Title: PA3309, UspA domain-containing protein in Pseudomonas aeruginosa

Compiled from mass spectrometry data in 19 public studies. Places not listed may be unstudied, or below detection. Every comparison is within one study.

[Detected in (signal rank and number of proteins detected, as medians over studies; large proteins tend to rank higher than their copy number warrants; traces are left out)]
  cultured cells; no. 34 of 2800 (11 studies, middle half 17 to 100)
  intracellular in epithelial cells (Pseudomonas aeruginosa with Homo sapiens); no. 84 of 4200 (1 study)
  cultured cells (Pseudomonas aeruginosa with Pseudomonas phage WCHPA-P1); no. 83 of 3400 (1 study)
  cultured cells (Pseudomonas aeruginosa with Pseudomonas phage phiKZ); no. 250 of 3000 (2 studies, 110 to 380)

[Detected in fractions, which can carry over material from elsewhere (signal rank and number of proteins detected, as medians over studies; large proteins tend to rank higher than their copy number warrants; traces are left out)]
  cultured cells, soluble fraction; no. 78 of 2200 (1 study)
  cultured cells, cell surface; no. 54 of 930 (1 study)
  cultured cells, extracellular vesicles; no. 150 of 1500 (2 studies, 67 to 230)

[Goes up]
  Pseudomonas aeruginosa clinical isolate LESB58 grown in cation-adjusted Mueller-Hinton broth | hydrogen peroxide (2 h) vs untreated 2 h control | 2-fold (n=4)

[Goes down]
  Pseudomonas aeruginosa clinical isolate LESB58 grown in cation-adjusted Mueller-Hinton broth | carbenicillin (4 h) vs untreated 4 h control | 2.3-fold (n=4)
  extracellular proteins from Pseudomonas aeruginosa PA14 cultures in minimal medium | analog C01 vs 3O-C12-HSL | 3.2-fold (n=6)

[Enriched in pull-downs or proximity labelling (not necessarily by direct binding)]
  probe-labelled, biotin-enriched proteins from Pseudomonas aeruginosa PAO1 cells | heme probe IW02 vs DMSO | 2.7-fold (n=4)